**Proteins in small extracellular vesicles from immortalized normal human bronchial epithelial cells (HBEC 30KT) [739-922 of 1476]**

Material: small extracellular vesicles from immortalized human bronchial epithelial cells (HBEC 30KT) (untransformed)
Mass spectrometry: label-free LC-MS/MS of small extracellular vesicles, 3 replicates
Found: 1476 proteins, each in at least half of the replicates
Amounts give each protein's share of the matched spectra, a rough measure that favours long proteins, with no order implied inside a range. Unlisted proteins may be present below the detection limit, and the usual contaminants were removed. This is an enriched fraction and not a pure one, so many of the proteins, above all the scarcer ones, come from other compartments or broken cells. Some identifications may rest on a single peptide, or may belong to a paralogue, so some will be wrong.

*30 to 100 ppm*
Alpha-2-macroglobulin-like protein 1 (A2ML1) [A8K2U0] — annotated in: secreted
Abl interactor 1 (ABI1) [Q8IZP0] — annotated in: cytoplasm and nucleus
Alpha-aminoadipic semialdehyde dehydrogenase (ALDH7A1) [P49419] — annotated in: cytoplasm and cytosol
4-trimethylaminobutyraldehyde dehydrogenase (ALDH9A1) [P49189] — annotated in: cytoplasm and cytosol
Acidic leucine-rich nuclear phosphoprotein 32 family member B (ANP32B) [Q92688] — annotated in: nucleus and cytoplasm
Annexin A11 (ANXA11) [P50995] — annotated in: cytoplasm and melanosome
AP-1 complex subunit beta-1 (AP1B1) [Q10567] — annotated in: Golgi and cytoplasmic vesicle
AP-1 complex subunit gamma-1 (AP1G1) [O43747] — annotated in: Golgi and cytoplasmic vesicle
DNA repair nuclease/redox regulator APEX1 (APEX1) [P27695] — annotated in: nucleus and nucleolus
Adenine phosphoribosyltransferase (APRT) [P07741] — annotated in: cytoplasm
ADP-ribosylation factor 4 (ARF4) [P18085] — annotated in: Golgi and membrane
ADP-ribosylation factor 6 (ARF6) [P62330] — annotated in: cytoplasm and cytosol
Actin-related protein 2/3 complex subunit 5 (ARPC5) [O15511] — annotated in: cytoplasm and cytoskeleton
Asparagine synthetase [glutamine-hydrolyzing] (ASNS) [P08243]
Tyrosine-protein kinase receptor UFO (AXL) [P30530] — annotated in: cell membrane
Biotinidase (BTD) [P43251] — annotated in: secreted and extracellular space
Complement C1r subcomponent (C1R) [P00736] — annotated in: secreted and cell surface
Calcyclin-binding protein (CACYBP) [Q9HB71] — annotated in: nucleus and cytoplasm
Soluble calcium-activated nucleotidase 1 (CANT1) [Q8WVQ1] — annotated in: endoplasmic reticulum and Golgi
Calnexin (CANX) [P27824] — annotated in: endoplasmic reticulum and mitochondrion
Cysteine--tRNA ligase, cytoplasmic (CARS1) [P49589] — annotated in: cytoplasm
Caveolin-1 (CAV1) [Q03135] — annotated in: Golgi and cell membrane
Carbonyl reductase [NADPH] 1 (CBR1) [P16152] — annotated in: cytoplasm
Cell cycle and apoptosis regulator protein 2 (CCAR2) [Q8N163] — annotated in: nucleus and cytoplasm
Collagen and calcium-binding EGF domain-containing protein 1 (CCBE1) [Q6UXH8] — annotated in: secreted
Monocyte differentiation antigen CD14 (CD14) [P08571] — annotated in: cell membrane and secreted
CD276 antigen (CD276) [Q5ZPR3] — annotated in: membrane
CD63 antigen (CD63) [P08962] — annotated in: cell membrane and lysosome
Charged multivesicular body protein 4b (CHMP4B) [Q9H444] — annotated in: cytoplasm and cytosol
Carbohydrate sulfotransferase 3 (CHST3) [Q7LGC8] — annotated in: Golgi
Calcium-activated chloride channel regulator 2 (CLCA2) [Q9UQC9] — annotated in: cell membrane and basal cell membrane
Chloride intracellular channel protein 4 (CLIC4) [Q9Y696] — annotated in: cytoplasm and cytoskeleton
Coatomer subunit epsilon (COPE) [O14579] — annotated in: cytoplasm and Golgi
COP9 signalosome complex subunit 4 (COPS4) [Q9BT78] — annotated in: cytoplasm and nucleus
Coronin-1B (CORO1B) [Q9BR76] — annotated in: cytoplasm and cytoskeleton
Carboxypeptidase D (CPD) [O75976] — annotated in: cell membrane
Copine-1 (CPNE1) [Q99829] — annotated in: nucleus and cytoplasm
Chondroitin sulfate proteoglycan 4 (CSPG4) [Q6UVK1] — annotated in: cell membrane and apical cell membrane
Catenin alpha-2 (CTNNA2) [P26232] — annotated in: cell membrane and cytoplasm
CTP synthase 1 (CTPS1) [P17812] — annotated in: cytoplasm and cytosol
Protein CutA (CUTA) [O60888]
Drebrin-like protein (DBNL) [Q9UJU6] — annotated in: cytoplasm and cytoskeleton
Dynactin subunit 4 (DCTN4) [Q9UJW0] — annotated in: cytoplasm and cytoskeleton
Epithelial discoidin domain-containing receptor 1 (DDR1) [Q08345] — annotated in: cell membrane and secreted
ATP-dependent RNA helicase DDX1 (DDX1) [Q92499] — annotated in: nucleus and cytoplasm
Probable ATP-dependent RNA helicase DDX5 (DDX5) [P17844] — annotated in: nucleus and nucleolus
ATP-dependent RNA helicase A (DHX9) [Q08211] — annotated in: nucleus and nucleoplasm
Protein dispatched homolog 2 (DISP2) [A7MBM2] — annotated in: membrane
Disks large homolog 1 (DLG1) [Q12959] — annotated in: cell membrane and basolateral cell membrane
DnaJ homolog subfamily A member 2 (DNAJA2) [O60884] — annotated in: membrane
Aspartyl aminopeptidase (DNPEP) [Q9ULA0] — annotated in: cytoplasm
Desmocollin-2 (DSC2) [Q02487] — annotated in: cell membrane and cell junction
Cytoplasmic dynein 1 light intermediate chain 1 (DYNC1LI1) [Q9Y6G9] — annotated in: cytoplasm and chromosome
Ephrin-B2 (EFNB2) [P52799] — annotated in: cell membrane and cell junction
Eukaryotic translation initiation factor 2 subunit 1 (EIF2S1) [P05198] — annotated in: cytoplasm and stress granule
Eukaryotic translation initiation factor 2 subunit 2 (EIF2S2) [P20042] — annotated in: cytoplasm and cytosol
Eukaryotic translation initiation factor 3 subunit H (EIF3H) [O15372] — annotated in: cytoplasm
Eukaryotic translation initiation factor 3 subunit M (EIF3M) [Q7L2H7] — annotated in: cytoplasm
Ephrin type-B receptor 4 (EPHB4) [P54760] — annotated in: cell membrane
Phenylalanine--tRNA ligase alpha subunit (FARSA) [Q9Y285] — annotated in: cytoplasm
Phenylalanine--tRNA ligase beta subunit (FARSB) [Q9NSD9] — annotated in: cytoplasm
Tumor necrosis factor receptor superfamily member 6 (FAS) [P25445] — annotated in: cell membrane and membrane raft
Peptidyl-prolyl cis-trans isomerase FKBP5 (FKBP5) [Q13451] — annotated in: cytoplasm and nucleus
Leucine-rich repeat transmembrane protein FLRT3 (FLRT3) [Q9NZU0] — annotated in: cell membrane and presynaptic cell membrane
Formin-like protein 2 (FMNL2) [Q96PY5] — annotated in: cytoplasm
Ferritin light chain (FTL) [P02792] — annotated in: cytoplasmic vesicle and autophagosome
Ras GTPase-activating protein-binding protein 1 (G3BP1) [Q13283] — annotated in: cytoplasm and cytosol
Glucose-6-phosphate 1-dehydrogenase (G6PD) [P11413] — annotated in: cytoplasm and cytosol
Glutaredoxin-3 (GLRX3) [O76003] — annotated in: cytoplasm and cytosol
Guanine nucleotide-binding protein G(i) subunit alpha-3 (GNAI3) [P08754] — annotated in: cytoplasm and cell membrane
COP9 signalosome complex subunit 1 (GPS1) [Q13098] — annotated in: cytoplasm and nucleus
Glutathione peroxidase 1 (GPX1) [P07203] — annotated in: cytoplasm and mitochondrion
Histone H3.3 (H3-3A) [P84243] — annotated in: nucleus and chromosome
Hyaluronan and proteoglycan link protein 3 (HAPLN3) [Q96S86] — annotated in: secreted and extracellular space
High density lipoprotein binding protein (Vigilin), isoform CRA_a (HDLBP) [A0A024R4E5]
Beta-hexosaminidase subunit alpha (HEXA) [P06865] — annotated in: lysosome
Hepatocyte growth factor-regulated tyrosine kinase substrate (HGS) [O14964] — annotated in: cytoplasm and early endosome membrane
Heterogeneous nuclear ribonucleoproteins A2/B1 (HNRNPA2B1) [P22626] — annotated in: nucleus and nucleoplasm
Heterogeneous nuclear ribonucleoprotein A/B (HNRNPAB) [D6R9P3]
Heterogeneous nuclear ribonucleoprotein L (HNRNPL) [P14866] — annotated in: nucleus and nucleoplasm
Isoleucine--tRNA ligase, cytoplasmic (IARS1) [P41252] — annotated in: cytoplasm and cytosol
Inosine-5'-monophosphate dehydrogenase 2 (IMPDH2) [P12268] — annotated in: cytoplasm and nucleus
E3 ubiquitin-protein ligase Itchy homolog (ITCH) [Q96J02] — annotated in: cell membrane and cytoplasm
Integral membrane protein 2B (ITM2B) [Q9Y287] — annotated in: Golgi and cell membrane
KH domain-containing, RNA-binding, signal transduction-associated protein 1 (KHDRBS1) [Q07666] — annotated in: nucleus and cytoplasm
Protein lin-7 homolog C (LIN7C) [Q9NUP9] — annotated in: cell membrane and basolateral cell membrane
Latent-transforming growth factor beta-binding protein 2 (LTBP2) [Q14767] — annotated in: secreted and extracellular space
Microtubule-associated protein 1B (MAP1B) [P46821] — annotated in: cytoplasm and cytoskeleton
Mitogen-activated protein kinase 1 (MAPK1) [P28482] — annotated in: cytoplasm and cytoskeleton
Methionine adenosyltransferase 2 subunit beta (MAT2B) [Q9NZL9]
NADP-dependent malic enzyme (ME1) [P48163] — annotated in: cytoplasm
Alpha-1,3-mannosyl-glycoprotein 2-beta-N-acetylglucosaminyltransferase (MGAT1) [P26572] — annotated in: Golgi and cytoplasm
Metallothionein-2 (MT2A) [P02795]
Unconventional myosin-Id (MYO1D) [O94832] — annotated in: cytoplasm and perikaryon
N-alpha-acetyltransferase 15, NatA auxiliary subunit (NAA15) [Q9BXJ9] — annotated in: cytoplasm and nucleus
N-acetylneuraminate-9-phosphate synthase (NANS) [Q9NR45]
Nucleosome assembly protein 1-like 4 (NAP1L4) [Q99733] — annotated in: nucleus and cytoplasm
BOS complex subunit NOMO1 (NOMO1) [Q15155] — annotated in: endoplasmic reticulum
Netrin-4 (NTN4) [Q9HB63] — annotated in: secreted and extracellular space
ADP-sugar pyrophosphatase (NUDT5) [Q9UKK9] — annotated in: nucleus
Protein O-GlcNAcase (OGA) [O60502] — annotated in: nucleus and cytoplasm
Prolyl 4-hydroxylase subunit alpha-2 (P4HA2) [O15460] — annotated in: endoplasmic reticulum
Polyadenylate-binding protein 4 (PABPC4) [Q13310] — annotated in: cytoplasm
Peptidyl-glycine alpha-amidating monooxygenase (PAM) [P19021] — annotated in: cytoplasmic vesicle and secretory vesicle membrane
Poly(rC)-binding protein 2 (PCBP2) [Q15366] — annotated in: nucleus and cytoplasm
PDZ and LIM domain protein 5 (PDLIM5) [Q96HC4] — annotated in: postsynaptic density and presynapse
Phosphoribosylformylglycinamidine synthase (PFAS) [O15067] — annotated in: cytoplasm
Plexin-A2 (PLXNA2) [O75051] — annotated in: cell membrane
Protein phosphatase 3 catalytic subunit alpha (PPP3CA) [Q08209] — annotated in: cytoplasm and cell membrane
Peroxiredoxin-5, mitochondrial (PRDX5) [P30044] — annotated in: mitochondrion and cytoplasm
Prolyl endopeptidase (PREP) [P48147] — annotated in: cytoplasm
Major prion protein (PRNP) [P04156] — annotated in: cell membrane and Golgi
Prominin-2 (PROM2) [Q8N271] — annotated in: apical cell membrane and basolateral cell membrane
Pre-mRNA-processing factor 19 (PRPF19) [Q9UMS4] — annotated in: nucleus and nucleoplasm
Prostasin (PRSS8) [Q16651] — annotated in: cell membrane and secreted
26S proteasome non-ATPase regulatory subunit 5 (PSMD5) [Q16401]
26S proteasome non-ATPase regulatory subunit 7 (PSMD7) [P51665]
26S proteasome non-ATPase regulatory subunit 8 (PSMD8) [R4GMR5]
Proteasome activator complex subunit 2 (PSME2) [Q9UL46]
Tyrosine-protein phosphatase non-receptor type 23 (PTPN23) [Q9H3S7] — annotated in: nucleus and cytoplasm
Transcriptional activator protein Pur-alpha (PURA) [Q00577] — annotated in: nucleus
Ras-related protein Rab-11B (RAB11B) [Q15907] — annotated in: recycling endosome membrane and cytoplasmic vesicle
Ras-related protein Rab-13 (RAB13) [P51153] — annotated in: cell membrane and cytoplasmic vesicle membrane
Ras-related protein Rab-35 (RAB35) [Q15286] — annotated in: cell membrane and membrane
Ras-related C3 botulinum toxin substrate 2 (RAC2) [P15153] — annotated in: cytoplasm
UV excision repair protein RAD23 homolog B (RAD23B) [P54727] — annotated in: nucleus and cytoplasm
Ras-related protein Ral-A (RALA) [P11233] — annotated in: cell membrane and cleavage furrow
Ran-specific GTPase-activating protein (RANBP1) [P43487]
Ras-related protein Rap-1A (RAP1A) [P62834] — annotated in: cell membrane and cytoplasm
Ras-related protein Rap-2b (RAP2B) [P61225] — annotated in: recycling endosome membrane
Protein RCC2 (RCC2) [Q9P258] — annotated in: nucleus and nucleolus
ATP-dependent DNA helicase Q1 (RECQL) [P46063] — annotated in: nucleus
Raftlin (RFTN1) [Q14699] — annotated in: cell membrane and cytoplasm
Rho-related GTP-binding protein RhoC (RHOC) [P08134] — annotated in: cell membrane and cleavage furrow
Roundabout homolog 1 (ROBO1) [Q9Y6N7] — annotated in: cell membrane and cell projection
Rho-associated protein kinase 1 (ROCK1) [Q13464] — annotated in: cytoplasm and cytoskeleton
Large ribosomal subunit protein uL11 (RPL12) [P30050] — annotated in: cytoplasm
Large ribosomal subunit protein eL24 (RPL24) [P83731] — annotated in: cytoplasm
Large ribosomal subunit protein eL28 (RPL28) [P46779] — annotated in: cytoplasm
Large ribosomal subunit protein uL3 (RPL3) [P39023] — annotated in: nucleus and nucleolus
Large ribosomal subunit protein uL4 (RPL4) [P36578] — annotated in: cytoplasm
Large ribosomal subunit protein uL18 (RPL5) [P46777] — annotated in: cytoplasm and nucleus
Large ribosomal subunit protein eL6 (RPL6) [Q02878] — annotated in: cytoplasm and cytosol
Large ribosomal subunit protein eL8 (RPL7A) [P62424] — annotated in: cytoplasm
Large ribosomal subunit protein uL2 (RPL8) [P62917] — annotated in: cytoplasm
Small ribosomal subunit protein uS15 (RPS13) [P62277] — annotated in: cytoplasm and nucleus
Small ribosomal subunit protein uS10 (RPS20) [P60866] — annotated in: cytoplasm
Small ribosomal subunit protein uS12 (RPS23) [P62266] — annotated in: cytoplasm and cytosol
Small ribosomal subunit protein eS26 (RPS26) [P62854] — annotated in: cytoplasm and cytosol
Ribosome-binding protein 1 (RRBP1) [Q9P2E9] — annotated in: endoplasmic reticulum
Protein sidekick-2 (SDK2) [Q58EX2] — annotated in: cell membrane and synapse
Protein SEC13 homolog (SEC13) [P55735] — annotated in: cytoplasmic vesicle and copii-coated vesicle membrane
Protein transport protein Sec24C (SEC24C) [P53992] — annotated in: cytoplasmic vesicle and copii-coated vesicle membrane
Septin-8 (SEPTIN8) [Q92599] — annotated in: cytoplasm and cytoskeleton
Serpin H1 (SERPINH1) [P50454] — annotated in: endoplasmic reticulum
Endophilin-A2 (SH3GL1) [Q99961] — annotated in: cytoplasm and early endosome membrane
S-phase kinase-associated protein 1 (SKP1) [P63208]
Sodium-coupled neutral amino acid symporter 1 (SLC38A1) [Q9H2H9] — annotated in: cell membrane
Sodium-coupled neutral amino acid symporter 2 (SLC38A2) [Q96QD8] — annotated in: cell membrane
Zinc transporter ZIP10 (SLC39A10) [Q9ULF5] — annotated in: cell membrane and apical cell membrane
Sorting nexin-9 (SNX9) [Q9Y5X1] — annotated in: cytoplasmic vesicle membrane and cell membrane
Superoxide dismutase [Cu-Zn] (SOD1) [P00441] — annotated in: cytoplasm and nucleus
Sushi repeat-containing protein SRPX2 (SRPX2) [O60687] — annotated in: secreted and cytoplasm
Syntaxin-binding protein 3 (STXBP3) [O00186] — annotated in: cytoplasm and cytosol
TAR DNA-binding protein 43 (TARDBP) [Q13148] — annotated in: nucleus and cytoplasm
Transforming growth factor beta-1 proprotein (TGFB1) [P01137] — annotated in: secreted and extracellular space
Metalloproteinase inhibitor 2 (TIMP2) [P16035] — annotated in: secreted
Transmembrane protein 132A (TMEM132A) [Q24JP5] — annotated in: Golgi and endoplasmic reticulum
Trophoblast glycoprotein (TPBG) [Q13641] — annotated in: cell membrane
Tumor protein D54 (TPD52L2) [O43399]
Tetraspanin-1 (TSPAN1) [O60635] — annotated in: cell membrane and lysosome
Tetraspanin-5 (TSPAN5) [P62079] — annotated in: cell membrane
Tubulin beta-2A chain (TUBB2A) [Q13885] — annotated in: cytoplasm and cytoskeleton
Thioredoxin reductase 1, cytoplasmic (TXNRD1) [Q16881] — annotated in: cytoplasm and nucleus
Ubiquitin-like modifier-activating enzyme 6 (UBA6) [A0AVT1]
Ubiquitin-conjugating enzyme E2 N (UBE2N) [P61088] — annotated in: nucleus and cytoplasm
Regulator of nonsense transcripts 1 (UPF1) [Q92900] — annotated in: cytoplasm and p-body
Ubiquitin carboxyl-terminal hydrolase 9X (USP9X) [Q93008] — annotated in: cytoplasm and cytosol
Vasodilator-stimulated phosphoprotein (VASP) [P50552] — annotated in: cytoplasm and cytoskeleton
Vacuolar protein sorting-associated protein 26A (VPS26A) [O75436] — annotated in: cytoplasm and endosome membrane
Vacuolar protein-sorting-associated protein 36 (VPS36) [Q86VN1] — annotated in: cytoplasm and endosome
Vacuolar protein sorting-associated protein 4A (VPS4A) [Q9UN37] — annotated in: late endosome membrane and midbody
Xaa-Pro aminopeptidase 1 (XPNPEP1) [Q9NQW7] — annotated in: cytoplasm and cytosol
Tyrosine-protein kinase (YES1) [J3QRU1]